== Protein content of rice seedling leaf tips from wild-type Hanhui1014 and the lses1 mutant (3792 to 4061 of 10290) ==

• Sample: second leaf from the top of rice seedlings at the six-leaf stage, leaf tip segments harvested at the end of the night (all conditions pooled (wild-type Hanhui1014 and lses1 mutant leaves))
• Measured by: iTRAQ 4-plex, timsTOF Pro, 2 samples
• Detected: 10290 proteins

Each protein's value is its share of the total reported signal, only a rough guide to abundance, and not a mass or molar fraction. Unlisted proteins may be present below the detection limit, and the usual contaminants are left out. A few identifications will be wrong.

id	accession	protein_name	amount (ppm)
Os06g0699500	Q5Z858	Os06g0699500 protein	38
OsI_24345	A2YGN4	L-dopachrome isomerase	38
A0A0E0HUW7	A0A0E0HUW7	L-dopachrome isomerase	38
OsI_39233	B8BN57	Pyridine nucleotide-disulfide oxidoreductase domain-containing protein 2	38
Os01g0919700	Q5JLM9	Hydrolase-like	38
A0A0E0FXP1	A0A0E0FXP1	AB hydrolase-1 domain-containing protein	38
OsJ_04564	B9EVW6	AB hydrolase-1 domain-containing protein	38
OsI_09441	A2XB08	Protein kinase domain-containing protein	38
A0A0E0GEU5	A0A0E0GEU5	Protein kinase domain-containing protein	38
OsJ_08872	Q6K6A6	ABC1-like	38
LOC_Os10g31000	Q337R4	Ubiquitin-conjugating enzyme E2-23 kDa putative expressed	38
A0A0E0ISN9	A0A0E0ISN9	E2 ubiquitin-conjugating enzyme	38
OsI_33825	B8BH65	E2 ubiquitin-conjugating enzyme	38
A0A0E0IG88	A0A0E0IG88	CBS domain-containing protein	38
Os09g0115500	Q6YYV0	CBS domain containing protein-like	38
OsI_30399	B8BCY3	CBS domain-containing protein	38
OsI_05413	A2WZM3	Mce/MlaD domain-containing protein	38
A0A0E0FZK4	A0A0E0FZK4	Mce/MlaD domain-containing protein	38
Os03g0406200	Q40682	Elongation factor 1-delta 2	38
OsI_11978	A2XHU1	Translation elongation factor EF1B beta/delta subunit guanine nucleotide exchange domain-containing protein	38
OsJ_11211	A3AIY6	Translation elongation factor EF1B beta/delta subunit guanine nucleotide exchange domain-containing protein	38
NTRB	Q6ZFU6	Thioredoxin reductase NTRB	38
A0A0E0GC39	A0A0E0GC39	Thioredoxin reductase	38
OsI_08672	B8AHL2	Thioredoxin reductase	38
LOC_Os03g46340	Q75H96	Os03g0666200 protein	38
OsI_12909	B8ANN2	PH domain-containing protein	38
A0A0E0HU24	A0A0E0HU24	Purple acid phosphatase	38
Q8S505	Q8S505	Purple acid phosphatase	38
A0A0E0HU23	A0A0E0HU23	Purple acid phosphatase	38
Os06g0643900	Q67WU6	Purple acid phosphatase	38
OsI_23873	B8B0P6	Purple acid phosphatase	38
A0A0E0I2Q1	A0A0E0I2Q1	AB hydrolase-1 domain-containing protein	38
OsI_26591	A2YMY3	AB hydrolase-1 domain-containing protein	38
OsJ_29854	A3C069	NAD-dependent epimerase/dehydratase domain-containing protein	38
Os09g0491820	C7J743	Os09g0491820 protein	38
OSJNBb0012A20.8	Q94LI9	POT family protein expressed	38
OsJ_30508	B9G781	Uncharacterized protein	38
A0A0E0GNZ2	A0A0E0GNZ2	protein-disulfide reductase	38
Os03g0405900	Q7Y0F2	Probable nucleoredoxin 1-2	38
OsI_11975	B8AJS5	protein-disulfide reductase	38
A0A0E0GNZ1	A0A0E0GNZ1	protein-disulfide reductase	38
OsI_00686	B8ADM6	glutamine--tRNA ligase	38
OSJNBa0075A22.22	Q7Y090	Glucan endo-1 3-beta-glucosidase 5 putative expressed	37
A0A0E0GR91	A0A0E0GR91	glucan endo-1,3-beta-D-glucosidase	37
OsI_12861	A2XK87	glucan endo-1,3-beta-D-glucosidase	37
A0A0E0IVU5	A0A0E0IVU5	chitinase	37
Cht8	Q7XCK6	Chitinase 8	37
RPS27AA	Q9ARZ9	Ubiquitin-ribosomal protein eS31z fusion protein	37
OsI_01687	A2WPB5	Ubiquitin-like domain-containing protein	37
OsI_05094	A2WYT3	Fe2OG dioxygenase domain-containing protein	37
Os01g0935400	Q942Y0	Os01g0935400 protein	37
A0A0E0FYG7	A0A0E0FYG7	Fe2OG dioxygenase domain-containing protein	37
MAPKKK27	M1SX00	Mitogen activated protein kinase kinase kinase 27	37
A0A0E0GBH7	A0A0E0GBH7	Translocase of chloroplast	37
LOC_Os03g13730	Q10PB3	Translocase of chloroplast	37
OsJ_10086	B9F6P5	Translocase of chloroplast	37
OsI_10695	B8AJZ3	Translocase of chloroplast	37
A0A0E0GMN8	A0A0E0GMN8	PsbP C-terminal domain-containing protein	37
OsI_38745	A2ZLP9	PsbP C-terminal domain-containing protein	37
A0A0E0GMN7	A0A0E0GMN7	PsbP C-terminal domain-containing protein	37
OsJ_36525	A3CIH3	PsbP C-terminal domain-containing protein	37
LOC_Os12g37710	Q2QNI4	Os12g0564400 protein	37
LOC_Os03g27320	Q10KB1	Transthyretin family protein expressed	37
OsI_15319	A2XRR4	Uncharacterized protein	37
OsI_15320	A2XRR5	Uncharacterized protein	37
OsI_01939	B8A879	Uncharacterized protein	37
OsJ_01777	B9EWR8	Uncharacterized protein	37
A0A0E0GVR7	A0A0E0GVR7	Photosystem II 10 kDa polypeptide, chloroplastic	37
A0A0E0GVR9	A0A0E0GVR9	Photosystem II 10 kDa polypeptide, chloroplastic	37
OJ1470_H06.117	Q8H4P7	Os07g0147500 protein	37
OsI_24891	B8B7A9	Photosystem II 10 kDa polypeptide, chloroplastic	37
P0618H09.12	Q6ZDW8	Os07g0674400 protein	37
A0A0E0I5L0	A0A0E0I5L0	Uncharacterized protein	37
OsI_27308	A2YPV4	Uncharacterized protein	37
A0A0E0GDB2	A0A0E0GDB2	4-hydroxy-4-methyl-2-oxoglutarate aldolase	37
Os07g0520800	A0A0P0X6M7	Os07g0520800 protein	37
LTD	A2YLX7	Protein LHCP TRANSLOCATION DEFECT	37
Os02g0195500	Q6H7P9	Os02g0195500 protein	37
OsI_06226	A2X202	Uncharacterized protein	37
A0A0E0G396	A0A0E0G396	Alpha-L-arabinofuranosidase B arabinose-binding domain-containing protein	37
OSJNBb0021G19.8	Q6F390	Expressed protein	37
A0A0E0GUX0	A0A0E0GUX0	DUF3700 domain-containing protein	37
Os11g0186200	Q53NG8	Aldehyde dehydrogenase	37
A0A0E0IZ66	A0A0E0IZ66	Aldehyde dehydrogenase	37
LOC_Os11g08300	Q53P72	Aldehyde dehydrogenase	37
OsI_35395	B8BJI2	Aldehyde dehydrogenase	37
A0A0E0HS83	A0A0E0HS83	GTP-binding protein	37
RIC2	P40393	Ras-related protein RIC2	37
OsI_23327	A2YDY6	Uncharacterized protein	37
A0A0E0HHY5	A0A0E0HHY5	Fe2OG dioxygenase domain-containing protein	36
OsI_20925	B8AWG7	Fe2OG dioxygenase domain-containing protein	36
A0A0E0HHY4	A0A0E0HHY4	Fe2OG dioxygenase domain-containing protein	36
A0A0E0GND9	A0A0E0GND9	Phospho-2-dehydro-3-deoxyheptonate aldolase	36
Os08g0484500	Q6YTT3	Phospho-2-dehydro-3-deoxyheptonate aldolase	36
OsI_29650	A2YWD9	Phospho-2-dehydro-3-deoxyheptonate aldolase	36
A0A0E0FWD7	A0A0E0FWD7	Amidophosphoribosyltransferase	36
OSJNBb0008G24.26	Q8RUM9	Amidophosphoribosyltransferase	36
OsI_04619	A2WXG7	Amidophosphoribosyltransferase	36
OsI_20971	B8AWQ3	3-deoxy-manno-octulosonate cytidylyltransferase	36
OsJ_34598	B9G8I0	Dirigent protein	36
Os11g0645400	Q2R0H3	Dirigent protein	36
OsI_21624	A2Y986	Dirigent protein	36
A0A0E0J4Z1	A0A0E0J4Z1	Dirigent protein	36
A0A0E0GMC2	A0A0E0GMC2	Nuclear cap-binding protein subunit 1	36
A0A0E0GMC1	A0A0E0GMC1	Nuclear cap-binding protein subunit 1	36
ABH1	Q10LJ0	Nuclear cap-binding protein subunit 1	36
OsI_11548	B8APF3	Nuclear cap-binding protein subunit 1	36
A0A0E0H3Y3	A0A0E0H3Y3	Malate dehydrogenase	36
OSIGBa0122F23.7	Q01JC3	Malate dehydrogenase	36
OsI_16901	B8ASX9	Malate dehydrogenase	36
OsI_32227	A2Z3L9	UspA domain-containing protein	36
Os09g0541700	Q7XJ15	Os09g0541700 protein	36
A0A0E0IN27	A0A0E0IN27	UspA domain-containing protein	36
OsJ_32264	B9G6R1	Ornithine cyclodeaminase	36
A0A0E0IVG5	A0A0E0IVG5	Ornithine cyclodeaminase	36
OsI_34452	A2Z9N9	Ornithine cyclodeaminase	36
LOC_Os10g38930	Q8LN35	Ornithine cyclodeaminase/mu-crystallin family protein putative expressed	36
OsJ_24212	A3BJN7	Uncharacterized protein	36
Os07g0475000	Q0D6I9	Os07g0475000 protein	36
OsI_29763	B8BC52	COP9 signalosome complex subunit 6	36
A0A0E0IDX7	A0A0E0IDX7	COP9 signalosome complex subunit 6	36
CSN6	Q6ZKM2	COP9 signalosome complex subunit 6	36
A0A0E0HH29	A0A0E0HH29	Glycosyltransferase	36
OsI_20701	A2Y6Q7	Glycosyltransferase	36
Os05g0526800	Q65X86	Glycosyltransferase	36
Os03g0311300	A0A0N7KH54	Os03g0311300 protein	36
OsI_06261	B8ADS9	Peptidylprolyl isomerase	36
A0A0E0G3C2	A0A0E0G3C2	Peptidylprolyl isomerase	36
A0A0E0G3C4	A0A0E0G3C4	Peptidylprolyl isomerase	36
Os02g0199300	Q6H725	Peptidylprolyl isomerase	36
A0A0E0G3C3	A0A0E0G3C3	Peptidylprolyl isomerase	36
P0603C10.39-1	Q652S1	Os06g0258900 protein	36
A0A0E0HNP0	A0A0E0HNP0	Uncharacterized protein	36
OsJ_11351	A3AJB5	RING-type E3 ubiquitin transferase	36
OSJNBa0083F15.15	Q75I67	Os03g0427900 protein	36
OsI_12140	A2XI79	RING-type E3 ubiquitin transferase	36
A0A0E0ITU3	A0A0E0ITU3	RING-type E3 ubiquitin transferase	36
A0A0E0HJ15	A0A0E0HJ15	Major facilitator superfamily (MFS) profile domain-containing protein	36
TIF3K1	Q94HF1	Eukaryotic translation initiation factor 3 subunit K	36
A0A0E0GHS6	A0A0E0GHS6	Eukaryotic translation initiation factor 3 subunit K	36
Os04g0252200	Q7XWP1	Probable cleavage and polyadenylation specificity factor subunit 1	36
A0A0E0G8C1	A0A0E0G8C1	Cleavage/polyadenylation specificity factor A subunit N-terminal domain-containing protein	36
A0A0E0G8C2	A0A0E0G8C2	Cleavage/polyadenylation specificity factor A subunit N-terminal domain-containing protein	36
A0A0E0G8C0	A0A0E0G8C0	Cleavage and polyadenylation specificity factor 160 kDa subunit	36
A0A0E0G8C3	A0A0E0G8C3	Cleavage/polyadenylation specificity factor A subunit N-terminal domain-containing protein	36
OsI_15095	B8ARM5	Cleavage and polyadenylation specificity factor subunit 1	36
OsJ_14038	B9FE37	Cleavage and polyadenylation specificity factor 160 kDa subunit	36
MPK6	A7WTW3	Mitogen-activated protein kinase	36
A0A0E0IVG7	A0A0E0IVG7	Mitogen-activated protein kinase	36
OJ1753_E03.112	Q8H530	Os07g0485100 protein	36
A0A0E0HU43	A0A0E0HU43	isoleucine--tRNA ligase	36
A0A0E0HU44	A0A0E0HU44	isoleucine--tRNA ligase	36
OsI_23887	B8B0Q4	isoleucine--tRNA ligase	36
OsJ_22145	B9FQ68	isoleucine--tRNA ligase	36
Os10g0113100	A0A0P0XR10	Os10g0113100 protein	36
OsI_32553	B8BFL3	NADP-dependent oxidoreductase domain-containing protein	36
Os08g0422000	Q7EYS3	Glycine/D-amino acid oxidases-like	36
OSJNBa0032G11.28	Q75LB3	AMP-binding protein putative expressed	36
TubA	Q0PVB0	Tubulin alpha chain	35
OsI_26583	A2YMX5	Tubulin alpha chain	35
A0A0E0I2P3	A0A0E0I2P3	Tubulin alpha chain	35
TUBA1	P28752	Tubulin alpha-1 chain	35
A0A0E0JCT8	A0A0E0JCT8	Plasma membrane ATPase	35
A0A0E0JCT9	A0A0E0JCT9	Plasma membrane ATPase	35
a3	Q8L6I1	Plasma membrane ATPase	35
A0A0E0H922	A0A0E0H922	S-adenosylmethionine synthase	35
SAM1	A2Y053	S-adenosylmethionine synthase 1	35
sams	Q1H9D0	S-adenosylmethionine synthase	35
OsJ_17029	B7EKA4	S-adenosylmethionine synthase	35
OsI_25395	B8B8G2	Tubulin alpha chain	35
A0A0E0GJ33	A0A0E0GJ33	Tubulin alpha chain	35
Os01g0271400	Q0JNQ7	ATP-dependent Clp protease proteolytic subunit	35
A0A0E0FJZ2	A0A0E0FJZ2	ATP-dependent Clp protease proteolytic subunit	35
OsJ_01248	Q5NBF5	ATP-dependent Clp protease proteolytic subunit	35
OsI_01344	A2WNB9	ATP-dependent Clp protease proteolytic subunit	35
POX22.3	Q7F1U0	Peroxidase 22.3	35
OsI_27326	A2YPX2	Peroxidase	35
OsJ_25569	B9FUV8	Peroxidase	35
Os02g0100300	Q6YUA1	Os02g0100300 protein	35
A0A0E0FZQ7	A0A0E0FZQ7	STI1 domain-containing protein	35
GBP	Q9SDK4	GTP-binding protein	35
A0A0E0FJI4	A0A0E0FJI4	GTP-binding protein SAR1A-like	35
OsI_01215	B8ABU1	Uncharacterized protein	35
OsI_04877	B8A840	Dolichyl-diphosphooligosaccharide--protein glycosyltransferase subunit 2	35
RPN2	Q5N7W3	Dolichyl-diphosphooligosaccharide--protein glycosyltransferase subunit 2	35
OsJ_04502	B9EVI1	Dolichyl-diphosphooligosaccharide--protein glycosyltransferase subunit 2	35
PRP19	Q9AV81	Pre-mRNA-processing factor 19	35
A0A0E0IT74	A0A0E0IT74	Pre-mRNA-processing factor 19	35
OsI_30869	B8BEJ1	Nudix hydrolase domain-containing protein	35
OsI_08402	A2X847	Uncharacterized protein	35
Os02g0668100	Q6ET88	Os02g0668100 protein	35
OsJ_07863	A3A9Y5	Uncharacterized protein	35
A0A0E0IKK8	A0A0E0IKK8	Translocon-associated protein subunit beta	35
Os01g0102700	Q0JRG3	Os01g0102700 protein	35
P0402A09.25	Q7F2E5	Translocon-associated protein subunit beta	35
P0672D08.46	Q655K7	Translocon-associated protein subunit beta	35
B7ENG6	B7ENG6	Translocon-associated protein subunit beta	35
OsI_00025	B8ACS3	Uncharacterized protein	35
OsJ_00022	B9EYR4	Uncharacterized protein	35
Os03g0268000	P48489	Serine/threonine-protein phosphatase PP1	35
A0A0E0GKE5	A0A0E0GKE5	Serine/threonine-protein phosphatase	35
OSJNBb0027B08.7	Q850Z8	Os03g0831500 protein	35
OsI_14182	B8AMR2	phosphoribosylformylglycinamidine cyclo-ligase	35
OJ1294_F06.26-1	Q5JK67	Os01g0958100 protein	35
Os01g0958100	Q0JFW3	Os01g0958100 protein	35
OsI_05275	B8A9J0	SRP54-type proteins GTP-binding domain-containing protein	35
A0A0E0FS82	A0A0E0FS82	alpha-amylase	35
OsI_03507	B8A8P2	alpha-amylase	35
OsEnol1	X5IB44	Enolase-like protein	35
LOC_Os03g15950	Q84Q78	Enolase C-terminal TIM barrel domain containing protein expressed	35
OsI_10877	B8AKN2	phosphopyruvate hydratase	35
A0A0E0GKC9	A0A0E0GKC9	phosphopyruvate hydratase	35
OsI_11636	A2XGV4	Glutathione peroxidase	35
A0A0E0GMK1	A0A0E0GMK1	Glutathione peroxidase	35
Os03g0358100	Q10L56	Glutathione peroxidase	35
riPHGPX	Q9FEV2	Glutathione peroxidase	35
A0A0E0I453	A0A0E0I453	GRAM domain-containing protein	34
A0A0E0I455	A0A0E0I455	GRAM domain-containing protein	34
OSJNBa0042I09.11	Q851N3	Expressed protein	34
A0A0E0GW63	A0A0E0GW63	Mitochondrial transcription termination factor family protein	34
Os06g0318600	Q5ZA08	Os06g0318600 protein	34
OsI_22742	B8B147	C-terminal processing peptidase	34
Os09g0411650	Q6ESK6	Os09g0411650 protein	34
A0A0E0IJF7	A0A0E0IJF7	SET domain-containing protein	34
OsI_32081	B8BDK7	ArsA/GET3 Anion-transporting ATPase-like domain-containing protein	34
Os09g0521500	Q64MA8	Os09g0521500 protein	34
A0A0E0IMI6	A0A0E0IMI6	ArsA/GET3 Anion-transporting ATPase-like domain-containing protein	34
P0505A04.10-1	Q67VM2	Os06g0632200 protein	34
OsI_23796	A2YFA8	tryptophan synthase	34
A0A0E0HTU2	A0A0E0HTU2	tryptophan synthase	34
P0505A04.10-2	Q67VM1	Os06g0632200 protein	34
OsJ_22056	A3BDS5	tryptophan synthase	34
Os12g0632700	Q0ILQ0	Malate dehydrogenase	34
A0A0E0GIC3	A0A0E0GIC3	Malate dehydrogenase	34
OsI_39238	B8BN58	Malate dehydrogenase	34
Os12g0555500	Q2QNS7	Os12g0555500 protein	34
Q40707	Q40707	Probenazole-inducible protein PBZ1	34
OsI_29630	A2YWB7	NAD-dependent epimerase/dehydratase domain-containing protein	34
H0323C08.13	Q25A46	H0323C08.13 protein	34
A0A0E0H6D1	A0A0E0H6D1	NAD-dependent epimerase/dehydratase domain-containing protein	34
A0A0E0GHW9	A0A0E0GHW9	Inositol-3-phosphate synthase	34
Os02g0610800	Q6K9C1	Protein TAB2 homolog, chloroplastic	34
OsI_08028	A2X736	Uncharacterized protein	34
OsJ_07488	A3A8Z0	Uncharacterized protein	34
A0A0E0G9R0	A0A0E0G9R0	PI-PLC Y-box domain-containing protein	34
SAM2	P93438	S-adenosylmethionine synthase 2	34
A0A0R7VIP9	A0A0R7VIP9	S-adenosylmethionine synthase	34
P0666G10.103	Q6ZD31	Os08g0538600 protein	34
A0A0E0IF59	A0A0E0IF59	Stress up-regulated Nod 19	34
OsJ_09142	B9FAE7	AP-2 complex subunit alpha	34
LOC_Os03g02150	Q10SS6	AP-2 complex subunit alpha	34
A0A0E0GFX7	A0A0E0GFX7	AP-2 complex subunit alpha	34
A0A0E0I1D7	A0A0E0I1D7	non-specific serine/threonine protein kinase	34
OsI_26188	A2YLU1	non-specific serine/threonine protein kinase	34
CPK19	P53683	Calcium-dependent protein kinase 19	34
OsI_08473	B8AGP7	CAAX prenyl protease	34
FACE1	Q6EPN8	CAAX prenyl protease 1 homolog	34
OsI_10786	B8AK99	phosphomevalonate kinase	34
A0A0E0GJT8	A0A0E0GJT8	phosphomevalonate kinase	34
OSJNBb0028C01.35	Q8LNJ5	Uncharacterized protein	34
A0A0E0IVB2	A0A0E0IVB2	Uncharacterized protein	34
OsI_34366	B8BHX8	Uncharacterized protein	34
LOC_Os10g37840	Q336Z6	Expressed protein	34
A0A0E0I742	A0A0E0I742	Phytocyanin domain-containing protein	34
A0A0E0IGC9	A0A0E0IGC9	Glutaredoxin domain-containing protein	34
OsI_30316	A2YY90	Glutaredoxin domain-containing protein	34
GRXS10	Q0J3L4	Monothiol glutaredoxin-S10	34
OsI_06769	A2X3I0	60S ribosomal protein L27	34
A0A0E0ILY1	A0A0E0ILY1	60S ribosomal protein L27	34
Os02g0284600	Q6K4T1	60S ribosomal protein L27	34